Homo sapiens HN1 (Hematological and neurological expressed 1 protein)

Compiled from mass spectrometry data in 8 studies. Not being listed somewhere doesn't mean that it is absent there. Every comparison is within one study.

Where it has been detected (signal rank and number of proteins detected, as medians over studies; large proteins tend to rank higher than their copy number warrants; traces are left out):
- gingiva — #600 of 1400 (1 study)
- bone marrow mesenchymal stem cells — #4800 of 7100 (1 study)
- giant cell tumor of bone cells — #4900 of 7000 (1 study)

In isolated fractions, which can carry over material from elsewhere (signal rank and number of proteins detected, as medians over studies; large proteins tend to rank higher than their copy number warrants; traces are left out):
- Man-13 embryonic stem cells, culture medium — #580 of 2300 (1 study)

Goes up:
- human CRL-1620 brain cancer cells | Plasmax vs EMEM culture medium | 2.4× (n=3)

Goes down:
- human Ff-I01 iPSCs differentiated into hepatocyte-like cells in 2D culture | day 4 of differentiation vs day 0 iPSCs | 1.4× (n=2)
- human Ff-I01 iPSCs differentiated into hepatocyte-like cells in 2D culture | day 7 of differentiation vs day 0 iPSCs | 4.3× (n=3)
- human Ff-I01 iPSCs differentiated into hepatocyte-like cells in 2D culture | day 9 of differentiation vs day 0 iPSCs | 3.3× (n=3)
- human Ff-I01 iPSCs differentiated into hepatocyte-like cells in 2D culture | day 11 of differentiation vs day 0 iPSCs | 2.8× (n=3); this study has 3 more such comparisons
- pancreatic cells differentiated in vitro from human embryonic stem cell line HUES8 | day 59 duct-like organoids vs day 13 pancreatic progenitors | 1.4× (n=3)

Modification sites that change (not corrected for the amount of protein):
- S87 phosphorylation (J3KT51): human OE19 oesophageal adenocarcinoma cells | lapatinib (24 h) vs DMSO | 2.3× lower (n=3)
- S88 phosphorylation (J3KT51): human RPE-1 retinal pigment epithelial cells | kinase-dead DYRK1A(K188R)-SFB vs wild-type DYRK1A-SFB overexpression | 1.7× higher (n=4)